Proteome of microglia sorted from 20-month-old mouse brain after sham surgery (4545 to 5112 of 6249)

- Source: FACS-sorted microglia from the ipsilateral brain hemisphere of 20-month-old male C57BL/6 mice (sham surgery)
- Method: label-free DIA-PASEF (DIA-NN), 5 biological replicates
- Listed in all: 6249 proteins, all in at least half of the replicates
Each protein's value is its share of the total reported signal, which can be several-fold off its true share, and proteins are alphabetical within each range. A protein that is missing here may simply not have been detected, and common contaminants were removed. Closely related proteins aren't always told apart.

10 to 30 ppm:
1600014C10Rik (RIKEN cDNA 1600014C10 gene); Aarsd1 (Alanyl-tRNA editing protein Aarsd1); Abca1 (Phospholipid-transporting ATPase ABCA1); Abhd4 ((Lyso)-N-acylphosphatidylethanolamine lipase); Acad10 (Acyl-CoA dehydrogenase family member 10); Acsf3 (Malonate--CoA ligase ACSF3, mitochondrial); Actr6 (Actin-related protein 6); Acyp2 (Acylphosphatase-2); Afdn (Afadin); Afg1l (AFG1-like ATPase); Ago2 (Protein argonaute-2); Ahcyl2 (Putative adenosylhomocysteinase 3); Aida (Axin interactor, dorsalization-associated protein); Aldh1a1 (Aldehyde dehydrogenase 1A1); Alg11 (GDP-Man:Man(3)GlcNAc(2)-PP-Dol alpha-1,2-mannosyltransferase); Alkbh3 (Alpha-ketoglutarate-dependent dioxygenase alkB homolog 3); Alkbh5 (RNA demethylase ALKBH5); Anapc10 (Anaphase-promoting complex subunit 10); Anapc2 (Anaphase-promoting complex subunit 2); Anapc5 (Anaphase-promoting complex subunit 5); Anapc7 (Anaphase-promoting complex subunit 7); Ank2 (Ankyrin-2); Ankhd1 (Ankyrin repeat and KH domain containing 1); Ap1g2 (AP-1 complex subunit gamma-like 2); Ap1s1 (AP-1 complex subunit sigma-1A); Ap5b1 (AP-5 complex subunit beta-1).
Ap5z1 (AP-5 complex subunit zeta-1); Aqp4 (Aquaporin-4); Arfgef1 (Brefeldin A-inhibited guanine nucleotide-exchange protein 1); Arid4b (AT-rich interactive domain-containing protein 4B); Arih2 (E3 ubiquitin-protein ligase ARIH2); Arl14ep (ARL14 effector protein); Arl15 (ADP-ribosylation factor-like protein 15); Arl2bp (ADP-ribosylation factor-like protein 2-binding protein); Armcx3 (Armadillo repeat-containing X-linked protein 3); Armt1 (Damage-control phosphatase ARMT1); Ascc1 (Activating signal cointegrator 1 complex subunit 1); Aspa (Aspartoacylase); Atl2 (Atlastin-2); Atp2c1 (Calcium-transporting ATPase type 2C member 1); Atxn1 (Ataxin-1); Aven (Cell death regulator Aven); B3glct (Beta-1,3-glucosyltransferase); B4gat1 (Beta-1,4-glucuronyltransferase 1); Banp (Protein BANP); Baz1a (Bromodomain adjacent to zinc finger domain protein 1A); Bcap29 (B-cell receptor-associated protein 29); Bcor (BCL-6 corepressor); Birc2 (Baculoviral IAP repeat-containing protein 2); Birc6 (Dual E2 ubiquitin-conjugating enzyme/E3 ubiquitin-protein ligase BIRC6); Bms1 (BMS1 homolog, ribosome assembly protein (Yeast)); Bpgm (Bisphosphoglycerate mutase).
Brd1 (Bromodomain-containing protein 1); Brd9 (Bromodomain-containing protein 9); Brms1 (Breast cancer metastasis-suppressor 1 homolog); Cacna2d1 (Voltage-dependent calcium channel subunit alpha-2/delta-1); Cacul1 (CDK2-associated and cullin domain-containing protein 1); Cadm3 (Cell adhesion molecule 3); Cadm4 (Cell adhesion molecule 4); Calcoco1 (Calcium-binding and coiled-coil domain-containing protein 1); Camk2b (Calcium/calmodulin-dependent protein kinase type II subunit beta); Camkk2 (Calcium/calmodulin-dependent protein kinase kinase 2); Camlg (Guided entry of tail-anchored proteins factor CAMLG); Camsap1 (Calmodulin-regulated spectrin-associated protein 1); Camsap2 (Calmodulin-regulated spectrin-associated protein 2); Cand2 (Cullin-associated NEDD8-dissociated protein 2); Carmil1 (F-actin-uncapping protein LRRC16A); Cars2 (Probable cysteine--tRNA ligase, mitochondrial); Casp9 (Caspase-9); Cass4 (Cas scaffolding protein family member 4); Cbr2 (Carbonyl reductase [NADPH] 2); Cbx4 (E3 SUMO-protein ligase CBX4); Ccdc117 (Coiled-coil domain-containing protein 117); Ccdc51 (Mitochondrial potassium channel); Ccdc97 (Coiled-coil domain-containing protein 97); Ccnh (Cyclin-H); Ccnt1 (Cyclin-T1); Cd200 (OX-2 membrane glycoprotein).
Cd84 (SLAM family member 5); Cd86 (T-lymphocyte activation antigen CD86); Cdc123 (Translation initiation factor eIF2 assembly protein); Cdk7 (Cyclin-dependent kinase 7); Cds2 (Phosphatidate cytidylyltransferase 2); Cebpz (CCAAT/enhancer-binding protein zeta); Celsr3 (Cadherin EGF LAG seven-pass G-type receptor 3); Cep131 (Centrosomal protein of 131 kDa); Cep192 (Centrosomal protein 192); Cep350 (Centrosome-associated protein 350); Cfap57 (Cilia- and flagella-associated protein 57); Chm (Rab proteins geranylgeranyltransferase component A 1); Chmp5 (Charged multivesicular body protein 5); Chmp7 (Charged multivesicular body protein 7); Ciao2a (Cytosolic iron-sulfur assembly component 2A); Ciapin1 (Anamorsin); Cir1 (Corepressor interacting with RBPJ 1); Clpb (Mitochondrial disaggregase); Cluh (Clustered mitochondria protein homolog); Cnn3 (Calponin-3); Cnot10 (CCR4-NOT transcription complex subunit 10); Cog2 (Conserved oligomeric Golgi complex subunit 2); Cog3 (Conserved oligomeric Golgi complex subunit 3); Cog7 (Conserved oligomeric Golgi complex subunit 7); Coq5 (2-methoxy-6-polyprenyl-1,4-benzoquinol methylase, mitochondrial); Coq7 (NADPH-dependent 3-demethoxyubiquinone 3-hydroxylase, mitochondrial).
Cox20 (Cytochrome c oxidase assembly protein COX20, mitochondrial); Cox7a1 (Cytochrome c oxidase subunit 7A1, mitochondrial); Cpm (Carboxypeptidase M); Ctdsp1 (Carboxy-terminal domain RNA polymerase II polypeptide A small phosphatase 1); Ctdspl2 (CTD small phosphatase-like protein 2); Ctnna1 (Catenin alpha-1); Ctsg (Cathepsin G); Ctu1 (Cytoplasmic tRNA 2-thiolation protein 1); Cx3cr1 (CX3C chemokine receptor 1); Cybb (NADPH oxidase 2); Cyld (Ubiquitin carboxyl-terminal hydrolase CYLD); Cyp2d22 (Cytochrome P450); D3Ertd751e (UPF0462 protein C4orf33 homolog); Daxx (Death domain-associated protein 6); Dcun1d2 (DCN1-like protein 2); Def6 (Differentially expressed in FDCP 6); Degs1 (Sphingolipid delta(4)-desaturase DES1); Dennd4c (DENN domain-containing protein 4C); Dennd6a (Protein DENND6A); Deptor (DEP domain-containing mTOR-interacting protein); Derl1 (Derlin-1); Dgcr8 (Microprocessor complex subunit DGCR8); Dhx29 (ATP-dependent RNA helicase DHX29); Dhx34 (Probable ATP-dependent RNA helicase DHX34); Dhx37 (DEAH (Asp-Glu-Ala-His) box polypeptide 37); Dhx58 (ATP-dependent RNA helicase DHX58).
Dnmt3a (DNA (cytosine-5)-methyltransferase 3A); Dph5 (Diphthine methyl ester synthase); Dph7 (Diphthine methyltransferase); Dpy19l4 (Probable C-mannosyltransferase DPY19L4); Dyrk1a (Dual specificity tyrosine-phosphorylation-regulated kinase 1A); Edc3 (Enhancer of mRNA-decapping protein 3); Eef1akmt1 (EEF1A lysine methyltransferase 1); Eef1akmt2 (EEF1A lysine methyltransferase 2); Ehmt1 (Histone-lysine N-methyltransferase EHMT1); Ehmt2 (Histone-lysine N-methyltransferase EHMT2); Emsy (BRCA2-interacting transcriptional repressor EMSY); Eng (Endoglin); Entpd5 (Ectonucleoside triphosphate diphosphohydrolase 5); Ephx2 (Bifunctional epoxide hydrolase 2); Ess2 (Splicing factor ESS-2 homolog); Evi2a (Protein EVI2A); Exoc6b (Exocyst complex component 6B); F8a1 (40-kDa huntingtin-associated protein); Fabp3 (Fatty acid-binding protein, heart); Fadd (FAS-associated death domain protein); Fam118b (Protein FAM118B); Fam151b (Protein FAM151B); Fam185a (Protein FAM185A); Fam234b (Protein FAM234B); Fam3a (Protein FAM3A); Fbxo28 (F-box only protein 28).
Ferry3 (FERRY endosomal RAB5 effector complex subunit 3); Fgd4 (FYVE, RhoGEF and PH domain-containing protein 4); Fiz1 (Flt3-interacting zinc finger protein 1); Fmnl2 (Formin-like protein 2); Fn1 (Fibronectin); Fndc3b (Fibronectin type III domain-containing protein 3B); Fos (Protein c-Fos); Frmd4b (FERM domain-containing protein 4B); Fsaf1 (40S small subunit processome assembly factor 1); Fut8 (Alpha-(1,6)-fucosyltransferase); Gap43 (Neuromodulin); Gcc1 (GRIP and coiled-coil domain-containing protein 1); Gcfc2 (Intron Large complex component GCFC2); Gdap2 (Ganglioside-induced differentiation-associated protein 2); Gdpd1 (Lysophospholipase D GDPD1); Gemin6 (Gem-associated protein 6); Glt8d1 (Glycosyltransferase 8 domain-containing protein 1); Gnl2 (Nucleolar GTP-binding protein 2); Gpatch1 (G patch domain-containing protein 1); Gpatch11 (G patch domain-containing protein 11); Grm3 (Metabotropic glutamate receptor 3); Gsk3a (Glycogen synthase kinase-3 alpha); Gstm7 (Glutathione S-transferase Mu 7); Gstt2 (Glutathione S-transferase theta-2); Gstt3 (Glutathione S-transferase theta-3); Gtf2e2 (General transcription factor IIE subunit 2).
Gys1 (Glycogen [starch] synthase, muscle); H2-T23 (H-2 class I histocompatibility antigen, D-37 alpha chain); Hacl1 (2-hydroxyacyl-CoA lyase 1); Hal (Histidine ammonia-lyase); Hapln1 (Hyaluronan and proteoglycan link protein 1); Haus6 (HAUS augmin-like complex, subunit 6); Hdac5 (Histone deacetylase 5); Hdhd3 (Haloacid dehalogenase-like hydrolase domain-containing protein 3); Heatr1 (HEAT repeat-containing protein 1); Heatr5b (HEAT repeat-containing protein 5B); Hemk2 (Methyltransferase HEMK2); Herc2 (E3 ubiquitin-protein ligase HERC2); Hira (Protein HIRA); Hmg20b (SWI/SNF-related matrix-associated actin-dependent regulator of chromatin subfamily E member 1-related); Hmgcs1 (Hydroxymethylglutaryl-CoA synthase, cytoplasmic); Hmgcs2 (Hydroxymethylglutaryl-CoA synthase, mitochondrial); Hsd11b1 (11-beta-hydroxysteroid dehydrogenase 1); Hspa12a (Heat shock 70 kDa protein 12A); Hspa12b (Heat shock 70 kDa protein 12B); Hykk (Hydroxylysine kinase); Igkv1-110 (Immunoglobulin kappa variable 1-110); Igkv7-33 (Ig kappa chain V-I region S107A); Igkv8-28 (Immunoglobulin kappa variable 8-28); Impa2 (Inositol monophosphatase 2); Ing5 (Inhibitor of growth protein 5); Inpp5b (Type II inositol 1,4,5-trisphosphate 5-phosphatase).
Inppl1 (Phosphatidylinositol 3,4,5-trisphosphate 5-phosphatase 2); Ints4 (Integrator complex subunit 4); Ints6l (Integrator complex subunit 6-like); Ints9 (Integrator complex subunit 9); Ipo13 (Importin-13); Ipo9 (Importin-9); Irak2 (Interleukin-1 receptor-associated kinase-like 2); Itpk1 (Inositol-tetrakisphosphate 1-kinase); Itpkb (Kinase); Kdm1b (Lysine-specific histone demethylase 1B); Kdm2b (Lysine-specific demethylase 2B); Kdm5b (Lysine-specific demethylase 5B); Kdsr (3-ketodihydrosphingosine reductase); Khdc4 (KH homology domain-containing protein 4); Kif13a (Kinesin-like protein KIF13A); Kif1c (Kinesin-like protein KIF1C); Kin (DNA/RNA-binding protein KIN17); Klf13 (Krueppel-like factor 13); Kmt2a (Histone-lysine N-methyltransferase 2A); Kmt2b (Histone-lysine N-methyltransferase 2B); Lama2 (Laminin subunit alpha-2); Lancl2 (LanC-like protein 2); Lars2 (Probable leucine--tRNA ligase, mitochondrial); Ldb1 (LIM domain-binding protein 1); Leng8 (Leukocyte receptor cluster member 8 homolog); Lin52 (Protein lin-52 homolog).
Lin54 (Protein lin-54 homolog); Llph (Protein LLP homolog); Lpp (Lipoma-preferred partner homolog); Lrba (Lipopolysaccharide-responsive and beige-like anchor protein); Lrch3 (DISP complex protein LRCH3); Lrif1 (Ligand-dependent nuclear receptor-interacting factor 1); Lrrc41 (Leucine-rich repeat-containing protein 41); LRWD1 (Leucine-rich repeat and WD repeat-containing protein 1); Lsamp (Limbic system-associated membrane protein); Lsg1 (Large subunit GTPase 1 homolog); Lsm1 (U6 snRNA-associated Sm-like protein LSm1); Lyrm7 (Complex III assembly factor LYRM7); Mafk (Transcription factor MafK); Mag (Myelin-associated glycoprotein); Mak16 (Protein MAK16 homolog); Man2a1 (Alpha-mannosidase 2); Map3k4 (Mitogen-activated protein kinase kinase kinase 4); Mapk8ip3 (C-Jun-amino-terminal kinase-interacting protein 3); Mapre3 (Microtubule-associated protein RP/EB family member 3); Mau2 (MAU2 chromatid cohesion factor homolog); Mbd1 (Methyl-CpG-binding domain protein 1); Mblac1 (Metallo-beta-lactamase domain-containing protein 1); Mbnl2 (Muscleblind-like protein 2); Mcl1 (Induced myeloid leukemia cell differentiation protein Mcl-1 homolog); Me3 (NADP-dependent malic enzyme, mitochondrial); Med12l (Mediator of RNA polymerase II transcription subunit 12-like protein).
Med16 (Mediator of RNA polymerase II transcription subunit 16); Med25 (Mediator of RNA polymerase II transcription subunit 25); Med6 (Mediator of RNA polymerase II transcription subunit 6); Mettl16 (RNA N(6)-adenosine-methyltransferase METTL16); Mettl9 (Protein-L-histidine N-pros-methyltransferase); Mif4gd (MIF4G domain-containing protein); Mkrn1 (E3 ubiquitin-protein ligase makorin-1); Mkrn2 (E3 ubiquitin-protein ligase makorin-2); Mmaa (Methylmalonic aciduria type A homolog, mitochondrial); Mms19 (MMS19 nucleotide excision repair protein homolog); Mnt (Max-binding protein MNT); Morc2a (ATPase MORC2A); Morf4l2 (Mortality factor 4-like protein 2); Mpg (DNA-3-methyladenine glycosylase); Mphosph6 (M-phase phosphoprotein 6); Mrpl11 (Large ribosomal subunit protein uL11m); Mrpl54 (Large ribosomal subunit protein mL54); Mrpl55 (Large ribosomal subunit protein mL55); Mrpl57 (Large ribosomal subunit protein mL63); Mrpl9 (Large ribosomal subunit protein bL9m); Mrps30 (Large ribosomal subunit protein mL65); Mtch2 (Mitochondrial carrier homolog 2); Mtfp1 (Mitochondrial fission process protein 1); Mtm1 (Myotubularin); Mtmr1 (Phosphatidylinositol-3-phosphate phosphatase MTMR1); Mtmr2 (Phosphatidylinositol-3,5-bisphosphate 3-phosphatase MTMR2).
Mtmr9 (Myotubularin-related protein 9); Mtnd4 (NADH-ubiquinone oxidoreductase chain 4); Mtus1 (Microtubule-associated tumor suppressor 1 homolog); Mtx3 (Metaxin); Mup18/Mup6/Mup11/… (Major urinary protein 18); Myh11 (Myosin-11); Mylk (Myosin light chain kinase, smooth muscle); Myo5a (Unconventional myosin-Va); Myo6 (Unconventional myosin-VI); Mysm1 (Deubiquitinase MYSM1); Mzt2 (Mitotic-spindle organizing protein 2); N4bp2l1 (NEDD4-binding protein 2-like 1); Naa25 (N-alpha-acetyltransferase 25, NatB auxiliary subunit); Naa35 (N-alpha-acetyltransferase 35, NatC auxiliary subunit); Nadk (NAD kinase); Nars2 (Asparaginyl-tRNA synthetase); Nat9 (Alpha/beta-tubulin-N-acetyltransferase 9); Nbas (Neuroblastoma amplified sequence); Ncdn (Neurochondrin); Nckipsd (NCK-interacting protein with SH3 domain); Ncoa1 (Nuclear receptor coactivator 1); Ncs1 (Neuronal calcium sensor 1); Ndufaf1 (Complex I intermediate-associated protein 30, mitochondrial); Nedd4 (E3 ubiquitin-protein ligase NEDD4); Nefh (Neurofilament heavy polypeptide); Nek6 (Serine/threonine-protein kinase Nek6).
Nemf (Ribosome quality control complex subunit NEMF); Nes (Nestin); Nf1 (Neurofibromin); Nfasc (Neurofascin); Nfix (Nuclear factor 1 X-type); Nfx1 (Transcriptional repressor NF-X1); Ngly1 (Peptide-N(4)-(N-acetyl-beta-glucosaminyl)asparagine amidase); Nifk (MKI67 FHA domain-interacting nucleolar phosphoprotein); Noc4l (Nucleolar complex protein 4 homolog); Nol6 (Nucleolar protein 6); Nol9 (Polynucleotide 5'-hydroxyl-kinase NOL9); Nopchap1 (NOP protein chaperone 1); Nptxr (Neuronal pentraxin receptor); Nr2c2ap (Nuclear receptor 2C2-associated protein); Nrde2 (Nuclear exosome regulator NRDE2); Nsmce2 (E3 SUMO-protein ligase NSE2); Nsmce3 (Non-structural maintenance of chromosomes element 3 homolog); Nt5dc3 (5'-nucleotidase domain-containing protein 3); Nuak1 (NUAK family SNF1-like kinase 1); Nubp2 (Cytosolic Fe-S cluster assembly factor NUBP2); Nudt13 (NAD(P)H pyrophosphatase NUDT13, mitochondrial); Ocln (Occludin); Ogg1 (N-glycosylase/DNA lyase); Orc2 (Origin recognition complex subunit 2); Osbpl2 (Oxysterol-binding protein-related protein 2); Otud7b (OTU domain-containing protein 7B).
Parvb (Beta-parvin); Pcgf1 (Polycomb group RING finger protein 1); Pcsk1n (ProSAAS); Pcyt2 (Ethanolamine-phosphate cytidylyltransferase); Pdcd11 (Protein RRP5 homolog); Pde4dip (Myomegalin); Pdf (Peptide deformylase, mitochondrial); Pdp1 ([Pyruvate dehydrogenase [acetyl-transferring]]-phosphatase 1, mitochondrial); Pdpk1 (3-phosphoinositide-dependent protein kinase 1); Pdpr (Pyruvate dehydrogenase phosphatase regulatory subunit, mitochondrial); Pelo (Protein pelota homolog); Pex11b (Peroxisomal membrane protein 11B); Pfkp (ATP-dependent 6-phosphofructokinase, platelet type); Pgs1 (CDP-diacylglycerol--glycerol-3-phosphate 3-phosphatidyltransferase, mitochondrial); Phf14 (PHD finger protein 14); Phf8 (Histone lysine demethylase PHF8); Pik3c2a (Phosphatidylinositol 4-phosphate 3-kinase C2 domain-containing subunit alpha); Pik3r5 (Phosphoinositide 3-kinase regulatory subunit 5); Pip5k1c (Phosphatidylinositol 4-phosphate 5-kinase type-1 gamma); Pkn2 (Serine/threonine-protein kinase N2); Plekha1 (Pleckstrin homology domain-containing family A member 1); Pnpla8 (Calcium-independent phospholipase A2-gamma); Poc5 (Centrosomal protein POC5); Pola2 (DNA polymerase alpha subunit B); Pold4 (DNA polymerase delta subunit 4); Polr1e (DNA-directed RNA polymerase I subunit RPA49).
Polr1f (DNA-directed RNA polymerase I subunit RPA43); Polr3a (DNA-directed RNA polymerase subunit); Polr3e (DNA-directed RNA polymerase III subunit RPC5); Pop1 (Processing of 1, ribonuclease P/MRP family, (S. cerevisiae)); Ppat (Amidophosphoribosyltransferase); Ppm1l (Protein phosphatase 1L); Ppp2r1b (Serine/threonine-protein phosphatase 2A 65 kDa regulatory subunit A beta isoform); Ppp2r3c (Serine/threonine-protein phosphatase 2A regulatory subunit B'' subunit gamma); Ppp4r3b (Serine/threonine-protein phosphatase 4 regulatory subunit 3B); Prag1 (Inactive tyrosine-protein kinase PRAG1); Prmt5 (Protein arginine N-methyltransferase 5); Prmt6 (Protein arginine N-methyltransferase 6); Prnp (Major prion protein); Prpf18 (Pre-mRNA-splicing factor 18); Prpf40b (Pre-mRNA-processing factor 40 homolog B); Prr12 (Proline-rich protein 12); Prr14 (Proline-rich protein 14); Psmg1 (Proteasome assembly chaperone 1); Pter (N-acetyltaurine hydrolase); Ptk2 (Focal adhesion kinase 1); Ptp4a2 (Protein tyrosine phosphatase type IVA 2); Ptpmt1 (Phosphatidylglycerophosphatase and protein-tyrosine phosphatase 1); Ptpn2 (Tyrosine-protein phosphatase non-receptor type 2); Ptprm (Receptor-type tyrosine-protein phosphatase mu); Pus7 (Pseudouridylate synthase 7 homolog); Pwp2 (Periodic tryptophan protein 2 homolog).
Pwwp3a (PWWP domain-containing DNA repair factor 3A); Pygl (Glycogen phosphorylase, liver form); Q3TTL0 (Uncharacterized protein C3orf38 homolog); Rab23 (Ras-related protein Rab-23); Rab3ip (Rab-3A-interacting protein); Rab4a (Ras-related protein Rab-4A); Rai1 (Retinoic acid-induced protein 1); Ramac (RNA guanine-N7 methyltransferase activating subunit); Rap1gap2 (Rap1 GTPase-activating protein 2); Rapgef1 (CRK SH3-binding GNRP); Rb1 (Retinoblastoma-associated protein); Rbl2 (Retinoblastoma-like protein 2); Rbm15b (Putative RNA-binding protein 15B); Rfx5 (DNA-binding protein Rfx5); Rgl2 (Ral guanine nucleotide dissociation stimulator-like 2); Rhot2 (Mitochondrial Rho GTPase 2); Rif1 (Telomere-associated protein RIF1); Rimoc1 (RAB7A-interacting MON1-CCZ1 complex subunit 1); Riok3 (Serine/threonine-protein kinase RIO3); Rnf31 (E3 ubiquitin-protein ligase RNF31); Rpap3 (RNA polymerase II-associated protein 3); Rrp15 (RRP15-like protein); Ryr3 (Ryanodine receptor 3); S100a16 (Protein S100-A16); Samd1 (Sterile alpha motif domain-containing protein 1); Sap30 (Histone deacetylase complex subunit SAP30).
Sat2 (Thialysine N-epsilon-acetyltransferase); Sbf1 (Myotubularin-related protein 5); Sbf2 (Myotubularin-related protein 13); Scg2 (Secretogranin-2); Sco2 (Protein SCO2 homolog, mitochondrial); Scrn1 (Secernin-1); Sec24a (Protein transport protein Sec24A); Sec24d (SEC24 homolog D, COPII coat complex component); Secisbp2l (Selenocysteine insertion sequence-binding protein 2-like); Selenos (Selenoprotein S); Senp1 (Sentrin-specific protease 1); Senp6 (Sentrin-specific protease 6); Serpinb5 (Serpin B5); Serpinh1 (Serpin H1); Setdb2 (Histone-lysine N-methyltransferase SETDB2); Sh2b2 (SH2B adapter protein 2); Sh3bp2 (SH3 domain-binding protein 2); Shmt1 (Serine hydroxymethyltransferase, cytosolic); Shprh (E3 ubiquitin-protein ligase SHPRH); Sidt2 (SID1 transmembrane family member 2); Siglec1 (Sialoadhesin); Sirt5 (NAD-dependent protein deacylase sirtuin-5, mitochondrial); Skic3 (Superkiller complex protein 3); Slc12a5 (Solute carrier family 12 member 5); Slc25a45 (Solute carrier family 25 member 45); Slc30a5 (Proton-coupled zinc antiporter SLC30A5).
Slc30a9 (Proton-coupled zinc antiporter SLC30A9, mitochondrial); Slc33a1 (Acetyl-coenzyme A transporter 1); Slc38a7 (Sodium-coupled neutral amino acid transporter 7); Slc7a6os (Probable RNA polymerase II nuclear localization protein SLC7A6OS); Smc6 (Structural maintenance of chromosomes protein 6); Smcr8 (Guanine nucleotide exchange protein SMCR8); Smg9 (Nonsense-mediated mRNA decay factor SMG9); Smim12 (Small integral membrane protein 12); Snap47 (Synaptosomal-associated protein 47); Snap91 (Clathrin coat assembly protein AP180); Snca (Alpha-synuclein); Snx13 (Sorting nexin-13); Snx20 (Sorting nexin-20); Snx30 (Sorting nexin-30); Spg7 (Mitochondrial inner membrane m-AAA protease component paraplegin); Spice1 (Spindle and centriole-associated protein 1); Spout1 (28S rRNA (uridine-N(3))-methyltransferase); Sptlc2 (Serine palmitoyltransferase 2); Sra1 (Steroid receptor RNA activator 1); Srbd1 (S1 RNA-binding domain-containing protein 1); Src (Proto-oncogene tyrosine-protein kinase Src); Srfbp1 (Serum response factor-binding protein 1); Ssna1 (Microtubule nucleation factor SSNA1); St6galnac4 (Alpha-N-acetyl-neuraminyl-2,3-beta-galactosyl-1,3-N-acetyl-galactosaminide alpha-2,6-sialyltransferase); Stambpl1 (AMSH-like protease); Stom (Stomatin).
Stx1a (Syntaxin-1A); Stx2 (Syntaxin-2); Supt20h (Transcription factor SPT20 homolog); Supt7l (STAGA complex 65 subunit gamma); Supv3l1 (ATP-dependent RNA helicase SUPV3L1, mitochondrial); Surf2 (Surfeit locus protein 2); Suz12 (Polycomb protein Suz12); Sv2a (Synaptic vesicle glycoprotein 2A); Svil (Supervillin); Szrd1 (SUZ RNA-binding domain-containing); Tab2 (TGF-beta-activated kinase 1 and MAP3K7-binding protein 2); Taf11 (Transcription initiation factor TFIID subunit 11); Taf6l (TAF6-like RNA polymerase II p300/CBP-associated factor-associated factor 65 kDa subunit 6L); Tagln (Transgelin); Tbck (TBC domain-containing protein kinase-like protein); Tcf4 (Transcription factor 4); Tdp2 (Tyrosyl-DNA phosphodiesterase 2); Tdrd3 (Tudor domain-containing protein 3); Tent2 (Poly(A) RNA polymerase GLD2); Tex10 (Testis-expressed protein 10); Tex2 (Testis-expressed protein 2); Tgfbrap1 (Transforming growth factor-beta receptor-associated protein 1); Tgoln1 (Trans-Golgi network integral membrane protein 1); Thumpd2 (U6 snRNA (guanine-N(2))-methyltransferase THUMPD2); Tigar (Fructose-2,6-bisphosphatase TIGAR); Tlk2 (Serine/threonine-protein kinase tousled-like 2).
Tm6sf1 (Transmembrane 6 superfamily member 1); Tma16 (Translation machinery-associated protein 16); Tmed3 (Transmembrane emp24 domain-containing protein 3); Tmem106a (Transmembrane protein 106A); Tmem126a (Transmembrane protein 126A); Tmem135 (Transmembrane protein 135); Tmem175 (Endosomal/lysosomal proton channel TMEM175); Tmem179b (Transmembrane protein 179B); Tmtc3 (Protein O-mannosyl-transferase TMTC3); Tnfaip3 (Tumor necrosis factor alpha-induced protein 3); Tnip1 (TNFAIP3-interacting protein 1); Tnks1bp1 (182 kDa tankyrase-1-binding protein); Tom1l1 (TOM1-like protein 1); Tom1l2 (TOM1-like protein 2); Tpk1 (Thiamine pyrophosphokinase 1); Traf3ip3 (TRAF3-interacting JNK-activating modulator); Trim27 (Zinc finger protein RFP); Trim35 (E3 ubiquitin-protein ligase TRIM35); Trip10 (Cdc42-interacting protein 4); Trmt1 (tRNA (guanine(26)-N(2))-dimethyltransferase); Trmt10c (tRNA methyltransferase 10 homolog C); Trnau1ap (tRNA selenocysteine 1-associated protein 1); Tsc2 (Tuberin); Tsen34 (tRNA-splicing endonuclease subunit Sen34); Tsen54 (tRNA-splicing endonuclease subunit Sen54); Tstd3 (Thiosulfate sulfurtransferase/rhodanese-like domain-containing protein 3).
Ttc13 (Tetratricopeptide repeat domain 13); Ttc39b (Tetratricopeptide repeat protein 39B); Ttc5 (Tetratricopeptide repeat protein 5); Ttc9 (Tetratricopeptide repeat protein 9A); Txnl4b (Thioredoxin-like protein 4B); Uap1 (UDP-N-acetylhexosamine pyrophosphorylase); Ube3c (Ubiquitin-protein ligase E3C); Ubn2 (Ubinuclein-2); Ubxn2b (UBX domain-containing protein 2B); Ugdh (UDP-glucose 6-dehydrogenase); Uhrf2 (E3 ubiquitin-protein ligase UHRF2); Vamp5 (Vesicle-associated membrane protein 5); Vars2 (Valine--tRNA ligase, mitochondrial); Vav2 (Guanine nucleotide exchange factor VAV2); Vgf (Neurosecretory protein VGF); Vps37a (Vacuolar protein sorting-associated protein 37A); Vps4a (Vacuolar protein sorting-associated protein 4A); Vps53 (Vacuolar protein sorting-associated protein 53 homolog); Wars2 (Tryptophan--tRNA ligase, mitochondrial); Wasl (Actin nucleation-promoting factor WASL); Wdr13 (WD repeat-containing protein 13); Wdr3 (WD repeat-containing protein 3); Wdr43 (WD repeat-containing protein 43); Wdr45 (WD repeat domain phosphoinositide-interacting protein 4); Wdr55 (WD repeat-containing protein 55); Wdr75 (WD repeat-containing protein 75).
Whr1 (Winged helix repair factor 1); Wrnip1 (ATPase WRNIP1); Xpa (DNA repair protein complementing XP-A cells homolog); Xpc (DNA repair protein complementing XP-C cells homolog); Xrn1 (5'-3' exoribonuclease 1); Zbtb1 (Zinc finger and BTB domain-containing protein 1); Zbtb14 (Zinc finger and BTB domain-containing protein 14); Zbtb20 (Zinc finger and BTB domain-containing protein 20); Zdhhc13 (Palmitoyltransferase ZDHHC13); Zfand6 (AN1-type zinc finger protein 6); Zfp36l2 (mRNA decay activator protein ZFP36L2); Zfyve16 (Zinc finger FYVE domain-containing protein 16); Zhx3 (Zinc fingers and homeoboxes protein 3); Zmat5 (Zinc finger matrin-type protein 5); Znf22 (Zinc finger protein 22); Znf280d (Zinc finger protein 280D); Znf346 (Zinc finger protein 346); Znf629 (Zinc finger protein 629); Znf710 (Zinc finger protein 710); Znf768 (Zinc finger protein 768); Znf800 (Zinc finger protein 800); Znrd2 (Protein ZNRD2).